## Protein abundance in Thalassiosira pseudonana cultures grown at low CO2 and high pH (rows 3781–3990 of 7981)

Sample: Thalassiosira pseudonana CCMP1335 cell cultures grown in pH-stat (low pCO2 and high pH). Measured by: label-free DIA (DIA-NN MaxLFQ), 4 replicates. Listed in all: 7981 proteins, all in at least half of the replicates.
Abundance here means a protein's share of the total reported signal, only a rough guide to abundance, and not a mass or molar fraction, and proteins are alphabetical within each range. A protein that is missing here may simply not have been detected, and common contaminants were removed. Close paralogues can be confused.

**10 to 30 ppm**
  ASK1 – Adenylyl-sulfate kinase
  CAM1 – Calmodulin
  HSF15 – HSF-type DNA-binding domain-containing protein
  HSF36 – HSF36, heat shock transcription factor DNA-binding domain-containing protein, DNA binding, transcription factor
  Lhcr8 – Fucoxanthin chl a/c light-harvesting protein
  Lhcx4 – Fucoxanthin chlorophyll a/c protein, LI818 clade
  MAPK – Mitogen activated kinase-like protein
  THAPSDRAFT_10055 – Glycoside-hydrolase family GH114 TIM-barrel domain-containing protein
  THAPSDRAFT_10059 – CUE domain-containing protein
  THAPSDRAFT_10172 – AAA+ ATPase domain-containing protein
  THAPSDRAFT_10248 – Uncharacterized protein
  THAPSDRAFT_10523 – ELMO domain-containing protein
  THAPSDRAFT_10524 – Methyltransferase domain-containing protein
  THAPSDRAFT_11189 – Fucokinase
  THAPSDRAFT_11194 – Uncharacterized protein
  THAPSDRAFT_11268 – Uncharacterized protein
  THAPSDRAFT_11331 – ACT domain-containing protein
  THAPSDRAFT_11487 – Phytanoyl-CoA dioxygenase
  THAPSDRAFT_11974 – PDZ domain-containing protein
  THAPSDRAFT_12602 – Myosin motor domain-containing protein
  THAPSDRAFT_1422 – Nuclear condensin complex subunit 3 C-terminal domain-containing protein
  THAPSDRAFT_1428 – Glutaredoxin domain-containing protein
  THAPSDRAFT_1588 – Uncharacterized protein
  THAPSDRAFT_1649 – Uncharacterized protein
  THAPSDRAFT_17073 – Steroid 5-alpha reductase C-terminal domain-containing protein
  THAPSDRAFT_1716 – CCHC-type domain-containing protein
  THAPSDRAFT_17695 – Uncharacterized protein
  THAPSDRAFT_17704 – Ubiquitin carboxyl-terminal hydrolase
  THAPSDRAFT_1797 – JmjC domain-containing protein
  THAPSDRAFT_19059 – NF-kappa-B-activating protein C-terminal domain-containing protein
  THAPSDRAFT_20189 – Iron-binding zinc finger CDGSH type domain-containing protein
  THAPSDRAFT_20720 – O-acyltransferase WSD1 C-terminal domain-containing protein
  THAPSDRAFT_20798 – Condensin-like protein
  THAPSDRAFT_20887 – RRM domain-containing protein
  THAPSDRAFT_20915 – Uncharacterized protein
  THAPSDRAFT_20922 – Exocyst complex component Sec10-like alpha-helical bundle domain-containing protein
  THAPSDRAFT_21222 – RNA helicase
  THAPSDRAFT_21255 – Ysc84 actin-binding domain-containing protein
  THAPSDRAFT_21284 – CCT domain-containing protein
  THAPSDRAFT_21469 – Man1/Src1 C-terminal domain-containing protein
  THAPSDRAFT_21519 – Rubisco accumulation factor 1 C-terminal domain-containing protein
  THAPSDRAFT_21592 – WSC domain-containing protein
  THAPSDRAFT_21808 – Uncharacterized protein
  THAPSDRAFT_21824 – Uncharacterized protein
  THAPSDRAFT_22184 – Uncharacterized protein
  THAPSDRAFT_22296 – Polymerase nucleotidyl transferase domain-containing protein
  THAPSDRAFT_22367 – Calcineurin-like phosphoesterase domain-containing protein
  THAPSDRAFT_22474 – Uncharacterized protein
  THAPSDRAFT_22582 – S1 motif domain-containing protein
  THAPSDRAFT_22589 – Proteasome alpha-type subunits domain-containing protein
  THAPSDRAFT_22645 – Uncharacterized protein
  THAPSDRAFT_22679 – ABC transporter domain-containing protein
  THAPSDRAFT_22782 – Uncharacterized protein
  THAPSDRAFT_23034 – SET domain-containing protein
  THAPSDRAFT_23116 – Glycosyltransferase 61 catalytic domain-containing protein
  THAPSDRAFT_23226 – FAM50A/XAP5 C-terminal domain-containing protein
  THAPSDRAFT_2325 – Methyltransferase type 11 domain-containing protein
  THAPSDRAFT_23288 – UBA domain-containing protein
  THAPSDRAFT_23737 – tRNA (guanine(9)-N(1))-methyltransferase
  THAPSDRAFT_23738 – Orc1-like AAA ATPase domain-containing protein
  THAPSDRAFT_23837 – Glutaredoxin domain-containing protein
  THAPSDRAFT_23988 – Uncharacterized protein
  THAPSDRAFT_24038 – SET domain-containing protein
  THAPSDRAFT_24124 – Uncharacterized protein
  THAPSDRAFT_24125 – Calcineurin-like phosphoesterase domain-containing protein
  THAPSDRAFT_24137 – Phosphatidylinositol-3,4,5-trisphosphate 3-phosphatase
  THAPSDRAFT_24183 – Uncharacterized protein
  THAPSDRAFT_24184 – Arf-GAP domain-containing protein
  THAPSDRAFT_24227 – DUF711 domain-containing protein
  THAPSDRAFT_24445 – URB1 C-terminal domain-containing protein
  THAPSDRAFT_24576 – Uncharacterized protein
  THAPSDRAFT_24591 – Uncharacterized protein
  THAPSDRAFT_2463 – Uncharacterized protein
  THAPSDRAFT_24828 – CAP-Gly domain-containing protein
  THAPSDRAFT_24907 – Sas10 C-terminal domain-containing protein
  THAPSDRAFT_25023 – Exocyst complex subunit EXOC6/Sec15 C-terminal domain-containing protein
  THAPSDRAFT_25034 – Enoyl reductase (ER) domain-containing protein
  THAPSDRAFT_25050 – ArfGAP
  THAPSDRAFT_25094 – Pseudouridine synthase RsuA/RluA-like domain-containing protein
  THAPSDRAFT_25127 – Transmembrane protein
  THAPSDRAFT_25139 – Uncharacterized protein
  THAPSDRAFT_25167 – Uncharacterized protein
  THAPSDRAFT_25179 – Uncharacterized protein
  THAPSDRAFT_25222 – Uncharacterized protein
  THAPSDRAFT_25276 – Ion transport domain-containing protein
  THAPSDRAFT_25288 – Uncharacterized protein
  THAPSDRAFT_25619 – Uncharacterized protein
  THAPSDRAFT_25660 – Uncharacterized protein
  THAPSDRAFT_25730 – Uncharacterized protein
  THAPSDRAFT_25754 – SGNH hydrolase-type esterase domain-containing protein
  THAPSDRAFT_25825 – Uncharacterized protein
  THAPSDRAFT_25831 – Uncharacterized protein
  THAPSDRAFT_25878 – ATP-grasp domain-containing protein
  THAPSDRAFT_261065 – GAF domain-containing protein
  THAPSDRAFT_261211 – Sulfatase-modifying factor enzyme-like domain-containing protein
  THAPSDRAFT_261734 – Alcohol dehydrogenase-like C-terminal domain-containing protein
  THAPSDRAFT_261750 – Hydroxypyruvate reductase-like protein
  THAPSDRAFT_261910 – Uncharacterized protein
  THAPSDRAFT_262104 – Phosphoinositide phospholipase C
  THAPSDRAFT_262325 – rRNA methyltransferase
  THAPSDRAFT_262555 – O-phosphoseryl-tRNA(Sec) selenium transferase
  THAPSDRAFT_262630 – Dnaj-like protein
  THAPSDRAFT_262963 – Thiaminephosphate pyrophosphorylase thiamine phosphate synthase
  THAPSDRAFT_263012 – Ras-related protein
  THAPSDRAFT_263562 – Glutathione s-transferase
  THAPSDRAFT_263734 – Uncharacterized protein
  THAPSDRAFT_263776 – Inositol-1-monophosphatase
  THAPSDRAFT_263784 – Peptidase M3A/M3B catalytic domain-containing protein
  THAPSDRAFT_263963 – Clathrin/coatomer adaptor adaptin-like N-terminal domain-containing protein
  THAPSDRAFT_263992 – Thioredoxin domain-containing protein
  THAPSDRAFT_264081 – Cleavage and polyadenylation specificity factor subunit 2
  THAPSDRAFT_264122 – Protein kinase domain-containing protein
  THAPSDRAFT_264129 – Metalloprotease
  THAPSDRAFT_264143 – PPM-type phosphatase domain-containing protein
  THAPSDRAFT_264918 – Amino acid transporter
  THAPSDRAFT_268124 – AB hydrolase-1 domain-containing protein
  THAPSDRAFT_268839 – RNA binding protein
  THAPSDRAFT_268889 – Uncharacterized protein
  THAPSDRAFT_269060 – histone deacetylase
  THAPSDRAFT_269095 – Methyl transferase-like protein
  THAPSDRAFT_269446 – glycerol kinase
  THAPSDRAFT_269475 – protein acetyllysine N-acetyltransferase
  THAPSDRAFT_2804 – Uncharacterized protein
  THAPSDRAFT_30533 – C2H2-type domain-containing protein
  THAPSDRAFT_30895 – NADP-dependent oxidoreductase domain-containing protein
  THAPSDRAFT_30915 – ETFB lysine methyltransferase
  THAPSDRAFT_31076 – Mitochondrial carrier protein
  THAPSDRAFT_31113 – Uncharacterized protein
  THAPSDRAFT_31145 – Uncharacterized protein
  THAPSDRAFT_3158 – Helicase ATP-binding domain-containing protein
  THAPSDRAFT_31703 – guanylate kinase
  THAPSDRAFT_3176 – Uncharacterized protein
  THAPSDRAFT_31894 – TMEM205-like domain-containing protein
  THAPSDRAFT_33096 – Unc-50-like protein
  THAPSDRAFT_3313 – Plant heme peroxidase family profile domain-containing protein
  THAPSDRAFT_33500 – Uncharacterized protein
  THAPSDRAFT_33670 – Uncharacterized protein
  THAPSDRAFT_33985 – Pseudouridine synthase I TruA alpha/beta domain-containing protein
  THAPSDRAFT_34043 – Protein kinase domain-containing protein
  THAPSDRAFT_34344 – Mitochondrial carrier protein
  THAPSDRAFT_3459 – Uncharacterized protein
  THAPSDRAFT_3494 – SUN domain-containing protein
  THAPSDRAFT_35022 – Carboxyvinyl-carboxyphosphonate phosphorylmutase
  THAPSDRAFT_35197 – CBS domain-containing protein
  THAPSDRAFT_35985 – Dynein light chain
  THAPSDRAFT_3635 – Uncharacterized protein
  THAPSDRAFT_36373 – Uncharacterized protein
  THAPSDRAFT_36524 – Transcription elongation factor 1 homolog
  THAPSDRAFT_36597 – TrmE-type G domain-containing protein
  THAPSDRAFT_36774 – Pantoate--beta-alanine ligase
  THAPSDRAFT_3688 – Major facilitator superfamily (MFS) profile domain-containing protein
  THAPSDRAFT_3707 – PUB domain-containing protein
  THAPSDRAFT_3719 – Uncharacterized protein
  THAPSDRAFT_37748 – Nuclear vcp-like-like protein
  THAPSDRAFT_37795 – GINS subunit domain-containing protein
  THAPSDRAFT_37963 – NOT2/NOT3/NOT5 C-terminal domain-containing protein
  THAPSDRAFT_3837 – Probable 5'-nucleotidase
  THAPSDRAFT_38466 – tRNA/rRNA methyltransferase SpoU type domain-containing protein
  THAPSDRAFT_3900 – 6-phosphogluconate dehydrogenase, decarboxylating
  THAPSDRAFT_3944 – GTP binding protein
  THAPSDRAFT_39540 – tRNA(Ile)-lysidine/2-thiocytidine synthase N-terminal domain-containing protein
  THAPSDRAFT_40 – BolA-like protein
  THAPSDRAFT_4065 – Uncharacterized protein
  THAPSDRAFT_4261 – Uncharacterized protein
  THAPSDRAFT_4315 – HSF-type DNA-binding domain-containing protein
  THAPSDRAFT_4338 – Uncharacterized protein
  THAPSDRAFT_4385 – Uncharacterized protein
  THAPSDRAFT_4573 – Uncharacterized protein
  THAPSDRAFT_4596 – Uncharacterized protein
  THAPSDRAFT_4756 – Homologous-pairing protein 2 winged helix domain-containing protein
  THAPSDRAFT_5342 – Adhesin domain-containing protein
  THAPSDRAFT_55 – EamA domain-containing protein
  THAPSDRAFT_5734 – PS II complex 12 kDa extrinsic protein
  THAPSDRAFT_5926 – Uncharacterized protein
  THAPSDRAFT_5945 – Protein kinase domain-containing protein
  THAPSDRAFT_6511 – Fibronectin type-III domain-containing protein
  THAPSDRAFT_6606 – OBG-type G domain-containing protein
  THAPSDRAFT_7445 – NTP pyrophosphohydrolase MazG putative catalytic core domain-containing protein
  THAPSDRAFT_7541 – DUF1995 domain-containing protein
  THAPSDRAFT_7801 – Uncharacterized protein
  THAPSDRAFT_8522 – Uncharacterized protein
  THAPSDRAFT_8737 – peptidylprolyl isomerase
  THAPSDRAFT_8861 – Glutathione S-transferase
  THAPSDRAFT_8901 – RmlD-like substrate binding domain-containing protein
  THAPSDRAFT_9007 – Uncharacterized protein
  THAPSDRAFT_9026 – Uncharacterized protein
  THAPSDRAFT_9186 – Sulfotransferase domain-containing protein
  THAPSDRAFT_9195 – DNA repair protein RAD50
  THAPSDRAFT_bd211 – Uncharacterized protein
  THAPSDRAFT_bd409 – Copia-like retroelement pol polyprotein found-like protein
  THAPSDRAFT_bd875 – RWD domain-containing protein
  THAPS_10946 – Uncharacterized protein
  THAPS_10969 – Uncharacterized protein
  THAPS_11054 – Uncharacterized protein
  THAPS_23340 – PH domain-containing protein
  THAPS_23366 – DUF7495 domain-containing protein
  THAPS_23428 – Uncharacterized protein
  THAPS_25347 – Uncharacterized protein
  THAPS_25373 – TRAPPC10/Trs130 N-terminal domain-containing protein
  THAPS_263097 – Chitinase
  THAPS_29000 – 1-phosphatidylinositol 4-kinase
  THAPS_35372 – Anti-silencing factor
  THAPS_35642 – Zinc finger CHCC-type domain-containing protein
  THAPS_38171 – Uracil-DNA glycosylase
  THAPS_6642 – Glucose/Sorbosone dehydrogenase domain-containing protein
  THAPS_6934 – SAM-dependent MTase RsmB/NOP-type domain-containing protein
  THAPS_7006 – Uncharacterized protein
  THAPS_7012 – Uncharacterized protein
  THAPS_7227 – Uncharacterized protein
  TRX3 – Thioredoxin